## EZR FERM domain-containing protein, Macaca fascicularis

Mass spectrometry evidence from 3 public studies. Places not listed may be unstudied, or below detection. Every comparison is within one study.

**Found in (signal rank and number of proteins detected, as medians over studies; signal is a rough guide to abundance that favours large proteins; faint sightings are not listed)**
• sperm | #550 of 1500 (1 study)
• liver | #1300 of 4300 (1 study)

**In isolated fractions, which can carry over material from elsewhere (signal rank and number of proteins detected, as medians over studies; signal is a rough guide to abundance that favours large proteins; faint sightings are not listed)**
• cerebral cortex, synaptosomes | #1400 of 7900 (1 study)

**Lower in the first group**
• cryopreservation without AFP III vs fresh [sperm of adult cynomolgus macaques]: 2.3x (n=3)